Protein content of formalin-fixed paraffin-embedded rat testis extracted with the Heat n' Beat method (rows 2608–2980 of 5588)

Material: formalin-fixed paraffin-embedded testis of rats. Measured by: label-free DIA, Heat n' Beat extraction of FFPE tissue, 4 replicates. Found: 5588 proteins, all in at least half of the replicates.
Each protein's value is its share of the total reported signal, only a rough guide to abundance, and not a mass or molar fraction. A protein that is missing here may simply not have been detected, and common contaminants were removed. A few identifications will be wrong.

2608. Fcsk, Fucose kinase	35 ppm
2609. Pcolce, Pcolce protein	35 ppm
2610. Smap1, Small ArfGAP 1	35 ppm
2611. Atp6v1e2, ATPase H+ transporting V1 subunit E2	35 ppm
2612. Kyat1, Kynurenine--oxoglutarate transaminase 1	35 ppm
2613. Mark2, non-specific serine/threonine protein kinase	35 ppm
2614. Bloc1s3, Biogenesis of lysosome-related organelles complex 1 subunit 3	35 ppm
2615. Mmut, Methylmalonyl-CoA mutase, mitochondrial	35 ppm
2616. Apool2, MICOS complex subunit	35 ppm
2617. Mrpl2, Large ribosomal subunit protein uL2m	35 ppm
2618. Mcm6, DNA replication licensing factor MCM6	35 ppm
2619. Rhoc, Ras homolog gene family, member C	35 ppm
2620. Tax1bp1, Tax1-binding protein 1 homolog	35 ppm
2621. Epb42	35 ppm
2622. Katnb1, Katanin p80 WD40 repeat-containing subunit B1	35 ppm
2623. H1f10, H1.10 linker histone	35 ppm
2624. Atp1a4, Sodium/potassium-transporting ATPase subunit alpha-4	35 ppm
2625. Lrrc23, Leucine-rich repeat-containing protein 23	35 ppm
2626. Eml4, Echinoderm microtubule-associated protein-like 4	35 ppm
2627. Asah1, Acid ceramidase	35 ppm
2628. Cog4, Conserved oligomeric Golgi complex subunit 4	35 ppm
2629. Itih4, Inter-alpha-trypsin inhibitor heavy chain 4	35 ppm
2630. Ube2z, Ubiquitin-conjugating enzyme E2 Z	35 ppm
2631. Rae1, mRNA export factor	35 ppm
2632. Cep43, Centrosomal protein 43	35 ppm
2633. Nbas, NBAS subunit of NRZ tethering complex	35 ppm
2634. P4ha2, procollagen-proline 4-dioxygenase	35 ppm
2635. Exosc8, Ribosomal RNA-processing protein 43	35 ppm
2636. Sephs1, Selenide, water dikinase 1	35 ppm
2637. Wasl, Actin nucleation-promoting factor WASL	34 ppm
2638. Mrpl40, Large ribosomal subunit protein mL40	34 ppm
2639. Capn11, Calcium-activated neutral proteinase 11	34 ppm
2640. Zfp385a, Zinc finger protein 385A	34 ppm
2641. Ift46, Intraflagellar transport protein 46 homolog	34 ppm
2642. Ppp4r2, Protein phosphatase 4, regulatory subunit 2	34 ppm
2643. Arhgef2, Rho guanine nucleotide exchange factor 2	34 ppm
2644. Pdlim3, PDZ and LIM domain protein 3	34 ppm
2645. Bscl2, Seipin	34 ppm
2646. Crlf3, Cytokine receptor-like factor 3	34 ppm
2647. Spag6l, Sperm-associated antigen 6	34 ppm
2648. Ppie, Peptidyl-prolyl cis-trans isomerase E	34 ppm
2649. Dync2i2, Cytoplasmic dynein 2 intermediate chain 2	34 ppm
2650. Ncbp1, Nuclear cap-binding protein subunit 1	34 ppm
2651. Scaf4, SR-related CTD-associated factor 4	34 ppm
2652. Ercc2, DNA 5'-3' helicase	34 ppm
2653. Tcte1, Dynein regulatory complex subunit 5	34 ppm
2654. Samd15	34 ppm
2655. Ociad1, OCIA domain-containing protein 1	34 ppm
2656. Taf9, Transcription initiation factor TFIID subunit 9	34 ppm
2657. Aida	34 ppm
2658. Camlg, Guided entry of tail-anchored proteins factor CAMLG	34 ppm
2659. Drg2, Developmentally-regulated GTP-binding protein 2	34 ppm
2660. Nampt, Nicotinamide phosphoribosyltransferase	34 ppm
2661. Strn, Striatin	34 ppm
2662. Strada, STE20-related kinase adapter protein alpha	34 ppm
2663. Serpinb9	34 ppm
2664. Arsl	34 ppm
2665. Cep41	34 ppm
2666. Gpsm1, G-protein-signaling modulator 1	34 ppm
2667. Pnpla6, Patatin-like phospholipase domain containing 6	34 ppm
2668. Eml1, Echinoderm microtubule-associated protein-like 1	34 ppm
2669. Vti1b, Vesicle transport through interaction with t-SNAREs homolog 1B	34 ppm
2670. Snrpc, U1 small nuclear ribonucleoprotein C	34 ppm
2671. Stk4, Serine/threonine kinase 4	34 ppm
2672. Mrpl13, Mitochondrial ribosomal protein L13	33 ppm
2673. Acp6, Acid phosphatase 6, lysophosphatidic	33 ppm
2674. Gtf2e1, General transcription factor IIE subunit 1	33 ppm
2675. Fam118a, Family with sequence similarity 118, member A	33 ppm
2676. Pbxip1, Pre-B-cell leukemia transcription factor-interacting protein 1	33 ppm
2677. Exosc7, Ribosomal RNA-processing protein 42	33 ppm
2678. Prss46, Serine protease 46	33 ppm
2679. Ubap2, Ubiquitin-associated protein 2	33 ppm
2680. Ndrg3, Protein NDRG3	33 ppm
2681. Ilk, Scaffold protein ILK	33 ppm
2682. Syap1, Synapse-associated protein 1	33 ppm
2683. Gde1, Glycerophosphodiester phosphodiesterase 1	33 ppm
2684. Fhit, Bis(5'-adenosyl)-triphosphatase	33 ppm
2685. Ndufb8	33 ppm
2686. Tbcd, Tubulin-specific chaperone D	33 ppm
2687. Map7d2, MAP7 domain containing 2	33 ppm
2688. Atp2b1, Calcium-transporting ATPase	33 ppm
2689. Psma7, Proteasome subunit alpha type	33 ppm
2690. Dut, Deoxyuridine 5'-triphosphate nucleotidohydrolase	33 ppm
2691. Fah, Fumarylacetoacetase	33 ppm
2692. Dcaf7	33 ppm
2693. Adprh, ADP-ribosylhydrolase ARH1	33 ppm
2694. Nolc1, Nucleolar and coiled-body phosphoprotein 1	33 ppm
2695. Ncbp2, Nuclear cap-binding protein subunit 2	33 ppm
2696. Slc16a1, Monocarboxylate transporter 1	33 ppm
2697. Fam241b	33 ppm
2698. Ghitm, Growth hormone-inducible transmembrane protein	33 ppm
2699. Shpk	33 ppm
2700. Mrps5, Small ribosomal subunit protein uS5m	33 ppm
2701. Bbs2, BBSome complex member BBS2	33 ppm
2702. Msi1, RNA-binding protein Musashi homolog 1	33 ppm
2703. Fam118b, Protein FAM118B	33 ppm
2704. Col6a6, Collagen type VI alpha 6 chain	33 ppm
2705. Prkar2b, cAMP-dependent protein kinase type II-beta regulatory subunit	33 ppm
2706. Rab3gap2, RAB3 GTPase activating non-catalytic protein subunit 2	33 ppm
2707. Ppp1r14b, Protein phosphatase 1 regulatory subunit 14B	33 ppm
2708. Dpm3, Dolichol-phosphate mannosyltransferase subunit 3	33 ppm
2709. Fxn, Frataxin, mitochondrial	33 ppm
2710. Gfpt1, Glutamine--fructose-6-phosphate aminotransferase [isomerizing] 1	33 ppm
2711. Ppp1r12a, Protein phosphatase 1 regulatory subunit	33 ppm
2712. Nup133, Nucleoporin 133	33 ppm
2713. Pdlim7, PDZ and LIM domain 7	33 ppm
2714. Fam120a, Family with sequence similarity 120 member A	33 ppm
2715. Ostf1, Osteoclast-stimulating factor 1	33 ppm
2716. Retsat, All-trans-retinol 13,14-reductase	33 ppm
2717. Dera, Deoxyribose-phosphate aldolase	33 ppm
2718. Lama4, Laminin subunit alpha-4	33 ppm
2719. Scamp2, Secretory carrier-associated membrane protein	33 ppm
2720. Gtsf2, Gametocyte specific factor 2	33 ppm
2721. Kif13b, Kinesin family member 13B	33 ppm
2722. Sts, Steryl-sulfatase	33 ppm
2723. Iscu, Iron-sulfur cluster assembly enzyme ISCU	33 ppm
2724. Gclc, Glutamate--cysteine ligase catalytic subunit	33 ppm
2725. Hsd17b11, Estradiol 17-beta-dehydrogenase 11	33 ppm
2726. Flvcr2, Choline/ethanolamine transporter FLVCR2	33 ppm
2727. Slk, STE20-like serine/threonine-protein kinase	33 ppm
2728. Nck2, Cytoplasmic protein	32 ppm
2729. Tomm40, Translocase of outer mitochondrial membrane 40	32 ppm
2730. Borcs5, BLOC-1-related complex subunit 5	32 ppm
2731. Cog8	32 ppm
2732. Eri3, ERI1 exoribonuclease family member 3	32 ppm
2733. Preb, Guanine nucleotide-exchange factor SEC12	32 ppm
2734. Adi1, Acireductone dioxygenase	32 ppm
2735. Zmynd15, Zinc finger, MYND-type containing 15	32 ppm
2736. Gaa, Lysosomal alpha-glucosidase	32 ppm
2737. Otud4, ubiquitinyl hydrolase 1	32 ppm
2738. Ermp1, Endoplasmic reticulum metallopeptidase 1	32 ppm
2739. Gatd1, Glutamine amidotransferase-like class 1 domain-containing protein 1	32 ppm
2740. Dctn5	32 ppm
2741. Crem, cAMP-responsive element modulator	32 ppm
2742. Serpinc1, Serpin family C member 1	32 ppm
2743. Snx18, Sorting nexin	32 ppm
2744. Ten1, TEN1 subunit of CST complex	32 ppm
2745. Jam3, Junctional adhesion molecule C	32 ppm
2746. Mix23, Protein MIX23	32 ppm
2747. Nup62, Nuclear pore glycoprotein p62	32 ppm
2748. Dis3, DIS3 homolog, exosome endoribonuclease and 3'-5' exoribonuclease	32 ppm
2749. Zfp428, Zinc finger protein 428	32 ppm
2750. Oxct1, Succinyl-CoA:3-ketoacid coenzyme A transferase 1, mitochondrial	32 ppm
2751. Atad3a, ATPase family AAA domain-containing protein 3A	32 ppm
2752. Rpa1, Replication protein A subunit	32 ppm
2753. Ak8, Adenylate kinase 8	32 ppm
2754. Gigyf2, GRB10 interacting GYF protein 2	32 ppm
2755. Man2a1, Alpha-mannosidase 2	32 ppm
2756. Iws1, Protein IWS1 homolog	32 ppm
2757. Engase	32 ppm
2758. Pacsin2, Protein kinase C and casein kinase substrate in neurons 2	32 ppm
2759. Taok3, Serine/threonine-protein kinase TAO3	32 ppm
2760. Abca5, Cholesterol transporter ABCA5	32 ppm
2761. Tcp10b, T-complex protein 10b	32 ppm
2762. Ints11, Integrator complex subunit 11	32 ppm
2763. Septin10, Septin-10	32 ppm
2764. Lnpep, Leucyl-cystinyl aminopeptidase	32 ppm
2765. LOC120100607, Glutamic acid-rich protein-like	32 ppm
2766. Coq6, Ubiquinone biosynthesis monooxygenase COQ6, mitochondrial	32 ppm
2767. Lama1	32 ppm
2768. Postn, Periostin	32 ppm
2769. Ythdc1, YTH domain-containing protein 1	32 ppm
2770. F2, Prothrombin	31 ppm
2771. Actr1b, Actin related protein 1B	31 ppm
2772. Bbs1	31 ppm
2773. Nln, Neurolysin, mitochondrial	31 ppm
2774. Tmem184a, Transmembrane protein 184A	31 ppm, detected in 3 of 4
2775. Fkbp8, Peptidyl-prolyl cis-trans isomerase FKBP8	31 ppm
2776. LOC134484021, Testis-expressed protein 13D-like	31 ppm
2777. Rab5a, small monomeric GTPase	31 ppm
2778. Fam98c, Family with sequence similarity 98, member C	31 ppm
2779. Exoc2, Exocyst complex component 2	31 ppm
2780. Akap1, A-kinase anchoring protein 1	31 ppm
2781. Cog6, Conserved oligomeric Golgi complex subunit 6	31 ppm
2782. Chmp3, Charged multivesicular body protein 3	31 ppm
2783. Vps26b, VPS26 retromer complex component B	31 ppm
2784. Rsu1, Ras suppressor protein 1	31 ppm
2785. Tbc1d17	31 ppm
2786. Ndufs8, NADH dehydrogenase [ubiquinone] iron-sulfur protein 8, mitochondrial	31 ppm
2787. Vma12, Vacuolar ATPase assembly protein VMA12	31 ppm
2788. Nphp1, Nephrocystin-1	31 ppm
2789. Utrn, Utrophin	31 ppm
2790. Tektip1, Tektin bundle interacting protein 1	31 ppm
2791. Naalad2, N-acetylated-alpha-linked acidic dipeptidase 2	31 ppm
2792. Hcfc1, Host cell factor 1	31 ppm
2793. Dcaf6, DDB1- and CUL4-associated factor 6	31 ppm
2794. Ktn1, Kinectin 1	31 ppm
2795. Rab28, Ras-related protein Rab-28	31 ppm
2796. Nme8, Thioredoxin domain-containing protein 3	31 ppm
2797. Fbln1, Fibulin-1	31 ppm
2798. Idi1, Isopentenyl-diphosphate Delta-isomerase 1	31 ppm
2799. Ttc12, Tetratricopeptide repeat protein 12	31 ppm
2800. Rab11fip1, Rab11 family-interacting protein 1	31 ppm
2801. Cspp1, Centrosome and spindle pole associated protein 1	31 ppm
2802. Cog2, Conserved oligomeric Golgi complex subunit 2	31 ppm
2803. Cfap410	31 ppm
2804. Adam3a, ADAM metallopeptidase domain 3A	31 ppm
2805. Ythdc2, 3'-5' RNA helicase YTHDC2	31 ppm
2806. Magt1, Dolichyl-diphosphooligosaccharide--protein glycosyltransferase subunit MAGT1	31 ppm
2807. Fdft1, Squalene synthase	31 ppm
2808. Cracd, Capping protein inhibiting regulator of actin dynamics	31 ppm
2809. Snx12, Sorting nexin 12	31 ppm
2810. Ppp1r9b, Neurabin-2	31 ppm
2811. Hpcal1, Hippocalcin-like protein 1	31 ppm
2812. Rbm26	31 ppm
2813. Poldip3, Polymerase delta-interacting protein 3	31 ppm
2814. Pak2, Serine/threonine-protein kinase PAK 2	31 ppm
2815. Ndufb3, NADH dehydrogenase [ubiquinone] 1 beta subcomplex subunit 3	31 ppm
2816. Fkbp15, peptidylprolyl isomerase	31 ppm
2817. Usp24, ubiquitinyl hydrolase 1	31 ppm
2818. Col22a1, Collagen type XXII alpha 1 chain	31 ppm
2819. Prnp, Major prion protein	31 ppm
2820. Palld, Palladin, cytoskeletal associated protein	31 ppm
2821. Magea13, MAGE family member A13	31 ppm
2822. Top3b, DNA topoisomerase	31 ppm
2823. Mdn1, Midasin	31 ppm
2824. Clybl, Citramalyl-CoA lyase, mitochondrial	31 ppm
2825. Cwf19l1, CWF19-like protein 1	31 ppm
2826. Cdc42bpb, Serine/threonine-protein kinase MRCK beta	30 ppm
2827. Glipr2, Golgi-associated plant pathogenesis-related protein 1	30 ppm
2828. Ppcs, Phosphopantothenate--cysteine ligase	30 ppm
2829. Dus3l, tRNA-dihydrouridine(47) synthase [NAD(P)(+)]-like	30 ppm
2830. Mcpt1, Mast cell protease 1	30 ppm
2831. Polr2d	30 ppm
2832. Katnal1, Katanin p60 ATPase-containing subunit A-like 1	30 ppm
2833. Ubl4b, Ubiquitin-like 4B	30 ppm
2834. Usp8, Ubiquitin carboxyl-terminal hydrolase 8	30 ppm
2835. Mrpl22, Large ribosomal subunit protein uL22m	30 ppm
2836. Rprd1b, Regulation of nuclear pre-mRNA domain-containing protein	30 ppm
2837. Ckap4, Cytoskeleton-associated protein 4	30 ppm
2838. Dpt, Dermatopontin	30 ppm
2839. Lgals5, Galectin-5	30 ppm
2840. Polr2h, DNA-directed RNA polymerases I, II, and III subunit RPABC3	30 ppm
2841. Rab12, Ras-related protein Rab-12	30 ppm
2842. Atp5mg, ATP synthase F(0) complex subunit g, mitochondrial	30 ppm
2843. Ptk7, Inactive tyrosine-protein kinase 7	30 ppm
2844. Pir, Pirin	30 ppm
2845. Nadk2, NAD kinase 2, mitochondrial	30 ppm
2846. Ccdc200, Coiled-coil domain containing 200	30 ppm
2847. Tm9sf2, Transmembrane 9 superfamily member 2	30 ppm
2848. Acot13, Acyl-CoA thioesterase 13	30 ppm
2849. Arpp19, cAMP-regulated phosphoprotein 19	30 ppm
2850. Mta1, Metastasis-associated protein MTA1	30 ppm
2851. Mrps9	30 ppm
2852. Rps6ka3, Ribosomal protein S6 kinase	30 ppm
2853. Trmt5, tRNA (guanine(37)-N1)-methyltransferase	30 ppm
2854. Ctnnb1, Catenin beta 1	30 ppm
2855. Septin12, Septin-12	30 ppm
2856. Mfge8, Lactadherin	30 ppm
2857. Trappc1, Trafficking protein particle complex subunit 1	30 ppm
2858. Atl1, Atlastin-1	30 ppm
2859. Clic1, Chloride intracellular channel protein 1	30 ppm
2860. Anxa13, Annexin	30 ppm
2861. Prpf38a, Pre-mRNA-splicing factor 38B	30 ppm
2862. Arl6ip5, PRA1 family protein 3	30 ppm
2863. Col15a1, Collagen type XV alpha 1 chain	30 ppm
2864. Ap3m1, AP-3 complex subunit mu-1	30 ppm
2865. Timm8b, Mitochondrial import inner membrane translocase subunit Tim8 B	30 ppm
2866. Nemf, Ribosome quality control complex subunit NEMF	30 ppm
2867. Mybbp1a, Myb-binding protein 1A	30 ppm
2868. Scrn2, Secernin-2	30 ppm
2869. Snap29, Synaptosomal-associated protein 29	30 ppm
2870. Adss1, Adenylosuccinate synthetase isozyme 1	30 ppm, detected in 3 of 4
2871. Nit2, Omega-amidase NIT2	30 ppm
2872. Rdh14, Retinol dehydrogenase 14	30 ppm
2873. Mrps27	30 ppm
2874. Spag9, Sperm associated antigen 9	30 ppm
2875. Rab35, Ras-related protein Rab-35	30 ppm
2876. Q3KR64, Uncharacterized protein CXorf49 homolog	30 ppm
2877. Gsr, Glutathione reductase	30 ppm
2878. Nup153, Nuclear pore complex protein Nup153	30 ppm
2879. Osbpl11, Oxysterol-binding protein	30 ppm
2880. Smarcc1, SWI/SNF related, matrix associated, actin dependent regulator of chromatin, subfamily c, member 1	30 ppm
2881. Epm2aip1, EPM2A interacting protein 1	30 ppm
2882. Eif2b1, Translation initiation factor eIF2B subunit alpha	30 ppm
2883. Pdzk1, Na(+)/H(+) exchange regulatory cofactor NHE-RF3	30 ppm, detected in 2 of 4
2884. P20759, Ig gamma-1 chain C region	30 ppm
2885. Alkbh3, Alpha-ketoglutarate-dependent dioxygenase alkB homolog 3	30 ppm
2886. Denr, Density-regulated protein	29 ppm
2887. Mrpl1, Large ribosomal subunit protein uL1m	29 ppm
2888. Cyria	29 ppm
2889. Prpsap1, Phosphoribosyl pyrophosphate synthase-associated protein 1	29 ppm
2890. Thoc3	29 ppm
2891. Ctbp2, C-terminal-binding protein 2	29 ppm
2892. Lsm14b, LSM family member 14B	29 ppm
2893. Spta1, Spectrin alpha chain, erythrocytic 1	29 ppm
2894. Sun2, Sad1 and UNC84 domain containing 2	29 ppm
2895. Dhps, Deoxyhypusine synthase	29 ppm
2896. Unc119b, Malectin	29 ppm
2897. Psmg3, Proteasome assembly chaperone 3	29 ppm
2898. Catspere, Catsper channel auxiliary subunit epsilon	29 ppm
2899. Virma, Vir like m6A methyltransferase associated	29 ppm
2900. Scyl1, N-terminal kinase-like protein	29 ppm
2901. Insl6, Insulin-like peptide INSL6	29 ppm
2902. Garin3, Golgi-associated RAB2B interactor protein 3	29 ppm
2903. Dhx36, ATP-dependent DNA/RNA helicase DHX36	29 ppm
2904. Vamp2, Vesicle-associated membrane protein 2	29 ppm
2905. Aox3, Aldehyde oxidase 3	29 ppm
2906. Abhd11, sn-1-specific diacylglycerol lipase ABHD11	29 ppm
2907. Smim26, Small integral membrane protein 26	29 ppm
2908. Skic3, SKI3 subunit of superkiller complex	29 ppm
2909. Amdhd2, N-acetylglucosamine-6-phosphate deacetylase	29 ppm
2910. Pycr3	29 ppm
2911. Xpnpep3, Xaa-Pro aminopeptidase 3	29 ppm
2912. Acox1, Peroxisomal acyl-coenzyme A oxidase 1	29 ppm
2913. Fbxo6, F-box only protein 6	29 ppm
2914. Fbxo3, F-box only protein 3	29 ppm
2915. Nupr2	29 ppm
2916. Isca2, Iron-sulfur cluster assembly 2	29 ppm
2917. Iba57, Iron-sulfur cluster assembly factor IBA57, mitochondrial	29 ppm
2918. Hdac2, Histone deacetylase 2	29 ppm
2919. Aak1, AP2-associated protein kinase 1	29 ppm
2920. Wasf2, Wiskott-Aldrich syndrome protein family member	29 ppm
2921. Xpo5, Exportin-5	29 ppm
2922. Rsph3, Radial spoke head 3	29 ppm
2923. Skic2	29 ppm
2924. C19h1orf198, Similar to human chromosome 1 open reading frame 198	29 ppm
2925. Tmf1, TATA element modulatory factor 1	29 ppm
2926. Lclat1	29 ppm
2927. Ubxn7, UBX domain-containing protein 7	29 ppm
2928. Ranbp1l1, Ran-specific GTPase-activating protein	29 ppm
2929. Aqr, RNA helicase aquarius	29 ppm
2930. Eps15l1, Epidermal growth factor receptor substrate 15-like 1	29 ppm
2931. Dab2, Disabled homolog 2	29 ppm
2932. Ndor1, NADPH-dependent diflavin oxidoreductase 1	29 ppm
2933. Sfr1, Swi5-dependent recombination DNA repair protein 1 homolog	29 ppm
2934. Sdcbp, Syntenin-1	29 ppm
2935. Eif1b, Eukaryotic translation initiation factor 1B	29 ppm
2936. Ppp1r11, E3 ubiquitin-protein ligase PPP1R11	29 ppm
2937. Asb9, Ankyrin repeat and SOCS box-containing 9	29 ppm
2938. Rabl6, RAB, member RAS oncogene family-like 6	29 ppm
2939. Mllt10, MLLT10, histone lysine methyltransferase DOT1L cofactor	29 ppm
2940. Dnajc21, DnaJ heat shock protein family (Hsp40) member C21	29 ppm
2941. Gmds, GDP-mannose 4,6 dehydratase	29 ppm
2942. ENSRNOG00000065518	29 ppm
2943. Mrps28	29 ppm
2944. H4f3, H1.3 linker histone, cluster member	29 ppm
2945. Arfgef2, Brefeldin A-inhibited guanine nucleotide-exchange protein 2	29 ppm
2946. ifitm3, Interferon-induced transmembrane protein 3	29 ppm
2947. Tpd52l3, TPD52 like 3	29 ppm
2948. Cyfip1, Cytoplasmic FMR1-interacting protein	29 ppm
2949. Stam2, Signal transducing adapter molecule 2	29 ppm
2950. Rbbp9, Serine hydrolase RBBP9	29 ppm
2951. Mrpl47, Large ribosomal subunit protein uL29m	29 ppm
2952. Ddi2, DNA damage inducible 1 homolog 2	28 ppm
2953. Borcs7	28 ppm
2954. Dnah6, Dynein, axonemal, heavy chain 6	28 ppm
2955. Msh6, DNA mismatch repair protein	28 ppm
2956. Acad8, Isobutyryl-CoA dehydrogenase, mitochondrial	28 ppm
2957. C9h2orf88, Small membrane A-kinase anchor protein	28 ppm
2958. Gorasp1, Golgi reassembly-stacking protein 1	28 ppm
2959. Mypn, Myopalladin	28 ppm
2960. Pes1, Pescadillo homolog	28 ppm
2961. Mrpl9, Large ribosomal subunit protein bL9m	28 ppm
2962. Pfkfb4, 6-phosphofructo-2-kinase/fructose-2,6-bisphosphatase 4	28 ppm
2963. Tsr1, Pre-rRNA-processing protein TSR1 homolog	28 ppm
2964. Fbxo21, F-box protein 21	28 ppm
2965. Polr2i, DNA-directed RNA polymerase subunit	28 ppm
2966. Cpox, Oxygen-dependent coproporphyrinogen-III oxidase, mitochondrial	28 ppm
2967. Bsdc1, BSD domain containing 1	28 ppm
2968. Nudt19, Acyl-coenzyme A diphosphatase NUDT19	28 ppm
2969. Srpk2, non-specific serine/threonine protein kinase	28 ppm
2970. Ak9, Adenylate kinase 9	28 ppm
2971. C9, Complement component C9	28 ppm
2972. Pcbd2, Thioredoxin domain containing 15	28 ppm
2973. Ube2b, E2 ubiquitin-conjugating enzyme	28 ppm
2974. Ranbp2, E3 SUMO-protein ligase RanBP2	28 ppm
2975. Vwa8, von Willebrand factor A domain-containing protein 8	28 ppm
2976. Clpx, ATP-dependent clpX-like chaperone, mitochondrial	28 ppm
2977. Cobll1, Cordon-bleu WH2 repeat protein-like 1	28 ppm
2978. Sardh, Sarcosine dehydrogenase, mitochondrial	28 ppm
2979. Yap1, Yes1 associated transcriptional regulator	28 ppm
2980. Maoa, Amine oxidase [flavin-containing] A	28 ppm